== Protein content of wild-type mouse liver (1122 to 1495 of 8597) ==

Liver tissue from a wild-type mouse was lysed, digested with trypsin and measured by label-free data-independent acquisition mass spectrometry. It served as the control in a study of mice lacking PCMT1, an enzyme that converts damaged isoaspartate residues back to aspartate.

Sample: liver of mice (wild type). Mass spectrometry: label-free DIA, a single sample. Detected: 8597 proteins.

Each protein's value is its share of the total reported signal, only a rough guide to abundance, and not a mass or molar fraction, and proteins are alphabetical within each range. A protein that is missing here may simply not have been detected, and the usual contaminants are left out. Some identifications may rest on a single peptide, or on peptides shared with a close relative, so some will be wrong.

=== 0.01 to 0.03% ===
Abcb11 – Bile salt export pump
Abcf2 – ATP-binding cassette sub-family F member 2
Abhd6 – Monoacylglycerol lipase ABHD6
Acadsb – Short/branched chain specific acyl-CoA dehydrogenase, mitochondrial
Acbd5 – Acyl-CoA-binding domain-containing protein 5
Acnat1 – Acyl-coenzyme A amino acid N-acyltransferase 1
Acot3 – Acyl-coenzyme A thioesterase 3
Acp6 – Lysophosphatidic acid phosphatase type 6
Actn4 – Alpha-actinin-4
Actr3 – Actin-related protein 3
Adhfe1 – Hydroxyacid-oxoacid transhydrogenase, mitochondrial
Adsl – Adenylosuccinate lyase
Akr1d1 – Aldo-keto reductase family 1 member D1
Ambp – Protein AMBP
Anp32b – Acidic leucine-rich nuclear phosphoprotein 32 family member B
Anxa7 – Annexin A7
Ap2a1 – AP-2 complex subunit alpha-1
Apoo – MICOS complex subunit Mic26
Arpc1b – Actin-related protein 2/3 complex subunit 1B
Arpc2 – Actin-related protein 2/3 complex subunit 2
Atp11c – Phospholipid-transporting ATPase 11C
Atp6v0c – V-type proton ATPase 16 kDa proteolipid subunit c
Blvra – Biliverdin reductase A
Bzw1 – eIF5-mimic protein 2
Caprin1 – Caprin-1
Cars1 – Cysteine--tRNA ligase, cytoplasmic
Casp3 – Caspase-3
Ccz1 – Vacuolar fusion protein CCZ1 homolog
Cdc42 – Cell division control protein 42 homolog
Cdv3 – Protein CDV3
Cep78 – Centrosomal protein of 78 kDa
Cfi – Complement factor I
Chordc1 – Cysteine and histidine-rich domain-containing protein 1
Ckb – Creatine kinase B-type
Ckmt1 – Creatine kinase U-type, mitochondrial
Clec4f – C-type lectin domain family 4 member F
Clic1 – Chloride intracellular channel protein 1
Clpp – ATP-dependent Clp protease proteolytic subunit, mitochondrial
Cltb – Clathrin light chain B
Clybl – Citramalyl-CoA lyase, mitochondrial
Cmpk1 – UMP-CMP kinase
Cnrip1 – CB1 cannabinoid receptor-interacting protein 1
Copb2 – Coatomer subunit beta'
Coq4 – Ubiquinone biosynthesis protein COQ4 homolog, mitochondrial
Coq7 – NADPH-dependent 3-demethoxyubiquinone 3-hydroxylase, mitochondrial
Csad – Cysteine sulfinic acid decarboxylase
Cse1l – Exportin-2
Csnk2a1 – Casein kinase II subunit alpha
Ctnnb1 – Catenin beta-1
Ctnnd1 – Catenin delta-1
Ctsb – Cathepsin B
Ctsz – Cathepsin Z
Cuta – Protein CutA
Cyp3a25 – Cytochrome P450 3A25
Cyp4a14 – Cytochrome P450 4A14
Cyp4v2 – Cytochrome P450 4V2
Dcps – m7GpppX diphosphatase
Ddb1 – DNA damage-binding protein 1
Dera – Deoxyribose-phosphate aldolase
Dhfr – Dihydrofolate reductase
Dhtkd1 – 2-oxoadipate dehydrogenase complex component E1
Dhx9 – ATP-dependent RNA helicase A
Dnajc3 – DnaJ homolog subfamily C member 3
Dnm1l – Dynamin-1-like protein
Dnm2 – Dynamin-2
Dnmbp – Dynamin-binding protein
Dpysl2 – Dihydropyrimidinase-related protein 2
Dtymk – Thymidylate kinase
Echdc1 – Ethylmalonyl-CoA decarboxylase
Echdc2 – Enoyl-CoA hydratase domain-containing protein 2, mitochondrial
Eif3d – Eukaryotic translation initiation factor 3 subunit D
Eif3e – Eukaryotic translation initiation factor 3 subunit E
Eif3h – Eukaryotic translation initiation factor 3 subunit H
Eif3l – Eukaryotic translation initiation factor 3 subunit L
Eloc – Elongin-C
Entpd5 – Ectonucleoside triphosphate diphosphohydrolase 5
Etf1 – Eukaryotic peptide chain release factor subunit 1
F2 – Prothrombin
Fabp2 – Fatty acid-binding protein, intestinal
Faf2 – FAS-associated factor 2
Fahd2a – Oxaloacetate tautomerase Fahd2a, mitochondrial
Fcgr2 – Low affinity immunoglobulin gamma Fc region receptor II
Fcgrt – IgG receptor FcRn large subunit p51
Fermt2 – Fermitin family homolog 2
Fis1 – Mitochondrial fission 1 protein
Fkbp2 – Peptidyl-prolyl cis-trans isomerase FKBP2
Fmo3 – Flavin-containing monooxygenase 3
G6pc1 – Glucose-6-phosphatase catalytic subunit 1
Galt – Galactose-1-phosphate uridylyltransferase
Gbe1 – 1,4-alpha-glucan-branching enzyme
Gckr – Glucokinase regulatory protein
Gfm1 – Elongation factor G, mitochondrial
Gldc – Glycine dehydrogenase (decarboxylating), mitochondrial
Glyat – Glycine N-acyltransferase
Gnai2 – Guanine nucleotide-binding protein G(i) subunit alpha-2
Gnaq – Guanine nucleotide-binding protein G(q) subunit alpha
Gne – Bifunctional UDP-N-acetylglucosamine 2-epimerase/N-acetylmannosamine kinase
Golga1 – Golgin subfamily A member 1
Gphn – Gephyrin
Gpt2 – Alanine aminotransferase 2
Gstm6 – Glutathione S-transferase Mu 6
H2az1/H2az2 – Histone H2A.Z
Hdgfl2 – Hepatoma-derived growth factor-related protein 2
Hdhd2 – Haloacid dehalogenase-like hydrolase domain-containing protein 2
Heatr6 – HEAT repeat-containing protein 6
Hm13 – Signal peptide peptidase
Hnrnpf – Heterogeneous nuclear ribonucleoprotein F
Hnrnpll – Heterogeneous nuclear ribonucleoprotein L-like
Hnrnpul2 – Heterogeneous nuclear ribonucleoprotein U-like protein 2
Hsd3b7 – 3 beta-hydroxysteroid dehydrogenase type 7
Hsf1 – Heat shock factor protein 1
Idh3g – Isocitrate dehydrogenase [NAD] subunit gamma 1, mitochondrial
Ido2 – Indoleamine 2,3-dioxygenase 2
Ifi35 – Interferon-induced 35 kDa protein homolog
Il1r1 – Interleukin-1 receptor type 1
Impa1 – Inositol monophosphatase 1
Ipo7 – Importin-7
Iqsec2 – IQ motif and SEC7 domain-containing protein 2
Iyd – Iodotyrosine deiodinase 1
Kcna10 – Potassium voltage-gated channel subfamily A member 10
Knl1 – Outer kinetochore KNL1 complex subunit KNL1
Kpnb1 – Importin subunit beta-1
Lbr – Delta(14)-sterol reductase LBR
Lgals3bp – Galectin-3-binding protein
Lrrfip2 – Leucine-rich repeat flightless-interacting protein 2
Lum – Lumican
Ly6a – Lymphocyte antigen 6A-2/6E-1
Man1b1 – Endoplasmic reticulum mannosyl-oligosaccharide 1,2-alpha-mannosidase
Mapk1 – Mitogen-activated protein kinase 1
Mat2a – S-adenosylmethionine synthase isoform type-2
Mat2b – Methionine adenosyltransferase 2 subunit beta
Matr3 – Matrin-3
Mblac2 – Acyl-coenzyme A thioesterase MBLAC2
Mfn1 – Mitofusin-1
Micos13 – MICOS complex subunit MIC13
Mix23 – Protein MIX23
Mlycd – Malonyl-CoA decarboxylase, mitochondrial
Mocos – Molybdenum cofactor sulfurase
Mpdu1 – Mannose-P-dolichol utilization defect 1 protein
Mrc1 – Macrophage mannose receptor 1
Mrps27 – Small ribosomal subunit protein mS27
Mt-Cyb – Cytochrome b
Mtdh – Protein LYRIC
Mtnd5 – NADH-ubiquinone oxidoreductase chain 5
Mtx1 – Metaxin-1
Mtx2 – Metaxin-2
Mycbp – c-Myc-binding protein
Myg1 – MYG1 exonuclease
Myh10 – Myosin-10
Nans – N-acetylneuraminate-9-phosphate synthase
Nap1l1 – Nucleosome assembly protein 1-like 1
Nap1l4 – Nucleosome assembly protein 1-like 4
Ndufa9 – NADH dehydrogenase [ubiquinone] 1 alpha subcomplex subunit 9, mitochondrial
Ndufb11 – NADH dehydrogenase [ubiquinone] 1 beta subcomplex subunit 11, mitochondrial
Ndufb2 – NADH dehydrogenase [ubiquinone] 1 beta subcomplex subunit 2, mitochondrial
Ndufb8 – NADH dehydrogenase [ubiquinone] 1 beta subcomplex subunit 8, mitochondrial
Ndufb9 – NADH dehydrogenase [ubiquinone] 1 beta subcomplex subunit 9
Ndufv2 – NADH dehydrogenase [ubiquinone] flavoprotein 2, mitochondrial
Nrdc – Nardilysin
Nudt12 – NAD-capped RNA hydrolase NUDT12
Nudt19 – Acyl-coenzyme A diphosphatase NUDT19
Nup210l – Nuclear pore membrane glycoprotein 210-like
Nutf2 – Nuclear transport factor 2
Ola1 – Obg-like ATPase 1
Oplah – 5-oxoprolinase
Ostf1 – Osteoclast-stimulating factor 1
Pacsin2 – Protein kinase C and casein kinase substrate in neurons protein 2
Pam16 – Mitochondrial import inner membrane translocase subunit TIM16
Parp9 – Protein mono-ADP-ribosyltransferase PARP9
Pdap1 – 28 kDa heat- and acid-stable phosphoprotein
Pdcd4 – Programmed cell death protein 4
Pdcd6 – Programmed cell death protein 6
Pdcd6ip – Programmed cell death 6-interacting protein
Pemt – Phosphatidylethanolamine N-methyltransferase
Pfdn6 – Prefoldin subunit 6
Pih1d1 – PIH1 domain-containing protein 1
Pitrm1 – Presequence protease, mitochondrial
Pkp2 – Plakophilin-2
Pmpca – Mitochondrial-processing peptidase subunit alpha
Ppcs – Phosphopantothenate--cysteine ligase
Preb – Guanine nucleotide-exchange factor SEC12
Prkar1a – cAMP-dependent protein kinase type I-alpha regulatory subunit
Prps2 – Ribose-phosphate pyrophosphokinase 2
Psmb5 – Proteasome subunit beta type-5
Psmb8 – Proteasome subunit beta type-8
Psmd14 – 26S proteasome non-ATPase regulatory subunit 14
Psmd4 – 26S proteasome non-ATPase regulatory subunit 4
Psmd8 – 26S proteasome non-ATPase regulatory subunit 8
Psmd9 – 26S proteasome non-ATPase regulatory subunit 9
Ptbp1 – Polypyrimidine tract-binding protein 1
Ptcd3 – Small ribosomal subunit protein mS39
Ptges2 – Prostaglandin E synthase 2
Ptgr2 – Prostaglandin reductase 2
Rab14 – Ras-related protein Rab-14
Rab22a – Ras-related protein Rab-22A
Rab5a – Ras-related protein Rab-5A
Rab5c – Ras-related protein Rab-5C
Rbm39 – RNA-binding protein 39
Rbmxl1 – RNA binding motif protein, X-linked-like-1
Rgl3 – Ral guanine nucleotide dissociation stimulator-like 3
Rnaset2a/Rnaset2b – Ribonuclease T2-A
Rps24 – Small ribosomal subunit protein eS24
Rps27 – Small ribosomal subunit protein eS27
S100a11 – Protein S100-A11
S100a8 – Protein S100-A8
Sacm1l – Phosphatidylinositol-3-phosphatase SAC1
Samm50 – Sorting and assembly machinery component 50 homolog
Scarb1 – Scavenger receptor class B member 1
Sephs1 – Selenide, water dikinase 1
Septin2 – Septin-2
Septin9 – Septin-9
Serpinf2 – Alpha-2-antiplasmin
Serpinh1 – Serpin H1
Set – Protein SET
Sf1 – Splicing factor 1
Sfxn2 – Sideroflexin-2
Shpk – Sedoheptulokinase
Sigmar1 – Sigma non-opioid intracellular receptor 1
Skp1 – S-phase kinase-associated protein 1
Slc22a1 – Solute carrier family 22 member 1
Slc2a3 – Solute carrier family 2, facilitated glucose transporter member 3
Slc31a1 – High affinity copper uptake protein 1
Slc67a1 – Solute carrier family 22 member 18
Slc6a12 – Sodium- and chloride-dependent betaine transporter
Slco1a4 – Solute carrier organic anion transporter family member 1A4
Slirp – SRA stem-loop-interacting RNA-binding protein, mitochondrial
Snrnp200 – U5 small nuclear ribonucleoprotein 200 kDa helicase
Snrpb – Small nuclear ribonucleoprotein-associated protein B
Snx1 – Sorting nexin-1
Snx5 – Sorting nexin-5
Soat2 – Sterol O-acyltransferase 2
Srp14 – Signal recognition particle 14 kDa protein
Srp9 – Signal recognition particle 9 kDa protein
Srpra – Signal recognition particle receptor subunit alpha
Srprb – Signal recognition particle receptor subunit beta
Srsf5 – Serine/arginine-rich splicing factor 5
Ssr4 – Translocon-associated protein subunit delta
Strap – Serine-threonine kinase receptor-associated protein
Sult1c2 – Sulfotransferase 1C2
Sult2a2 – Sulfotransferase 2A2
Sumo2 – Small ubiquitin-related modifier 2
Supt6h – Transcription elongation factor SPT6
Tbca – Tubulin-specific chaperone A
Tfam – Transcription factor A, mitochondrial
Tgtp2/Tgtp1 – T-cell-specific guanine nucleotide triphosphate-binding protein 2
Tmed4 – Transmembrane emp24 domain-containing protein 4
Tmem214 – Transmembrane protein 214
Tmem30a – Cell cycle control protein 50A
Tpm1 – Tropomyosin alpha-1 chain
Tpp2 – Tripeptidyl-peptidase 2
Trim28 – Transcription intermediary factor 1-beta
Twf1 – Twinfilin-1
Txn2 – Thioredoxin, mitochondrial
Txndc12 – Thioredoxin domain-containing protein 12
U2af2 – Splicing factor U2AF 65 kDa subunit
Ube2k – Ubiquitin-conjugating enzyme E2 K
Uchl5 – Ubiquitin carboxyl-terminal hydrolase isozyme L5
Ufc1 – Ubiquitin-fold modifier-conjugating enzyme 1
Ugdh – UDP-glucose 6-dehydrogenase
Upf1 – Regulator of nonsense transcripts 1
Uqcc2 – Ubiquinol-cytochrome c reductase complex assembly factor 2
Uqcc3 – Ubiquinol-cytochrome-c reductase complex assembly factor 3
Uso1 – General vesicular transport factor p115
Usp14 – Ubiquitin carboxyl-terminal hydrolase 14
Usp5 – Ubiquitin carboxyl-terminal hydrolase 5
Vat1 – Synaptic vesicle membrane protein VAT-1 homolog
Vkorc1l1 – Vitamin K epoxide reductase complex subunit 1-like protein 1
Vps29 – Vacuolar protein sorting-associated protein 29
Vps35l – VPS35 endosomal protein-sorting factor-like
Vtn – Vitronectin
Wasf2 – Actin-binding protein WASF2
Ywhah – 14-3-3 protein eta

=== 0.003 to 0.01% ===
Abca5 – Cholesterol transporter ABCA5
Abcd2 – ATP-binding cassette sub-family D member 2
Abhd11 – sn-1-specific diacylglycerol lipase ABHD11
Adprs – ADP-ribosylhydrolase ARH3
Agpat2 – 1-acyl-sn-glycerol-3-phosphate acyltransferase beta
Akr1e2 – 1,5-anhydro-D-fructose reductase
Ap2s1 – AP-2 complex subunit sigma
Apoa2 – Apolipoprotein A-II
Apoa4 – Apolipoprotein A-IV
Arl1 – ADP-ribosylation factor-like protein 1
Arl6ip5 – PRA1 family protein 3
Atg7 – Ubiquitin-like modifier-activating enzyme ATG7
Atl3 – Atlastin-3
Atp6v1b2 – V-type proton ATPase subunit B, brain isoform
Capza1 – F-actin-capping protein subunit alpha-1
Ccs – Copper chaperone for superoxide dismutase
Cdk5rap3 – CDK5 regulatory subunit-associated protein 3
Clu – Clusterin
Copz1 – Coatomer subunit zeta-1
Cyp2d11 – Cytochrome P450 2D11
Cyp2d9 – Cytochrome P450 2D9
Cyp39a1 – 24-hydroxycholesterol 7-alpha-hydroxylase
Cyp51a1 – Lanosterol 14-alpha demethylase
Ddah2 – Putative hydrolase DDAH2
Eral1 – GTPase Era, mitochondrial
Eva1a – Protein eva-1 homolog A
Fads1 – Acyl-CoA (8-3)-desaturase
Farsa – Phenylalanine--tRNA ligase alpha subunit
Fech – Ferrochelatase, mitochondrial
Fn1 – Fibronectin
Gpd1l – Glycerol-3-phosphate dehydrogenase 1-like protein
Hgd – Homogentisate 1,2-dioxygenase
Hmgn5 – High mobility group nucleosome-binding domain-containing protein 5
Hp1bp3 – Heterochromatin protein 1-binding protein 3
Hprt1 – Hypoxanthine-guanine phosphoribosyltransferase
Igkc – Immunoglobulin kappa constant
Ilk – Scaffold protein ILK
Irf3 – Interferon regulatory factor 3
Lars1 – Leucine--tRNA ligase, cytoplasmic
Letmd1 – LETM1 domain-containing protein 1
Lhpp – Phospholysine phosphohistidine inorganic pyrophosphate phosphatase
Mgll – Monoglyceride lipase
Mri1 – Methylthioribose-1-phosphate isomerase
Mrpl22 – Large ribosomal subunit protein uL22m
Mrps34 – Small ribosomal subunit protein mS34
mt-Nd3 – NADH-ubiquinone oxidoreductase chain 3
Mybbp1a – Myb-binding protein 1A
Ndufb5 – NADH dehydrogenase [ubiquinone] 1 beta subcomplex subunit 5, mitochondrial
Nsfl1c – NSFL1 cofactor p47
Pfkl – ATP-dependent 6-phosphofructokinase, liver type
Pgm2 – Phosphopentomutase
Poldip2 – Polymerase delta-interacting protein 2
Pon3 – Serum paraoxonase/lactonase 3
Ppp2ca – Serine/threonine-protein phosphatase 2A catalytic subunit alpha isoform
Prpf19 – Pre-mRNA-processing factor 19
Psmb9 – Proteasome subunit beta type-9
Psme3 – Proteasome activator complex subunit 3
Q5EBG8 – Uncharacterized protein C1orf50 homolog
Ranbp1 – Ran-specific GTPase-activating protein
Rer1 – Protein RER1
Ret – Proto-oncogene tyrosine-protein kinase receptor Ret
Rhoa – Transforming protein RhoA
Ric8a – Chaperone Ric-8A
Ripor3 – RIPOR family member 3
Rpl11 – Large ribosomal subunit protein uL5
Sbds – Ribosome maturation protein SBDS
Scarb2 – Lysosome membrane protein 2
Scrn3 – Secernin-3
Selenoi – Ethanolaminephosphotransferase 1
Septin7 – Septin-7
Serpina1b – Alpha-1-antitrypsin 1-2
Sf3b3 – Splicing factor 3B subunit 3
Sgpl1 – Sphingosine-1-phosphate lyase 1
Slc6a13 – Sodium- and chloride-dependent GABA transporter 2
Smc3 – Structural maintenance of chromosomes protein 3
Snrpa – U1 small nuclear ribonucleoprotein A
Snrpa1 – U2 small nuclear ribonucleoprotein A'
Snrpd1 – Small nuclear ribonucleoprotein Sm D1
Snrpe – Small nuclear ribonucleoprotein E
Snrpg – Small nuclear ribonucleoprotein G
Snx6 – Sorting nexin-6
Srp68 – Signal recognition particle subunit SRP68
Ssr2 – Translocon-associated protein subunit beta
Stat5b – Signal transducer and activator of transcription 5B
Surf4 – Surfeit locus protein 4
Synj2bp – Synaptojanin-2-binding protein
Taco1 – Translational activator of cytochrome c oxidase 1
Timm10 – Mitochondrial import inner membrane translocase subunit Tim10
Timm50 – Mitochondrial import inner membrane translocase subunit TIM50
Tm9sf1 – Transmembrane 9 superfamily member 1
Tmlhe – Trimethyllysine dioxygenase, mitochondrial
Tomm20 – Mitochondrial import receptor subunit TOM20 homolog
Trim72 – Tripartite motif-containing protein 72
Txndc17 – Thioredoxin domain-containing protein 17
Txnl1 – Thioredoxin-like protein 1
Uba6 – Ubiquitin-like modifier-activating enzyme 6
Ubap2l – Ubiquitin-associated protein 2-like
Usp4 – Ubiquitin carboxyl-terminal hydrolase 4
Vapa – Vesicle-associated membrane protein-associated protein A
Vps45 – Vacuolar protein sorting-associated protein 45
Vps4b – Vacuolar protein sorting-associated protein 4B
Vwa5a – von Willebrand factor A domain-containing protein 5A